**Methionine synthase (metH) in Pseudomonas aeruginosa [Q9I2Q2]**

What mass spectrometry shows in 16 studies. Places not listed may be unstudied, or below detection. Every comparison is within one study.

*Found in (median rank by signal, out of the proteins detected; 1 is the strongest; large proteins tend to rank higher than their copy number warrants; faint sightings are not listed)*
cultured cells (Pseudomonas aeruginosa with Pseudomonas phage phiKZ) — #570 of 3000 (2 studies, 440 to 690)
cultured cells (Pseudomonas aeruginosa with Pseudomonas phage WCHPA-P1) — #820 of 3400 (1 study)
cultured cells — #970 of 2800 (14 studies, middle half 690 to 1200)
intracellular in epithelial cells (Pseudomonas aeruginosa with Homo sapiens) — #2300 of 4200 (1 study)

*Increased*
Pseudomonas aeruginosa UCBPP-PA14 cells in MOPS minimal medium | nutrient-replete growth vs 48 h nitrogen starvation | 3.2× (n=4)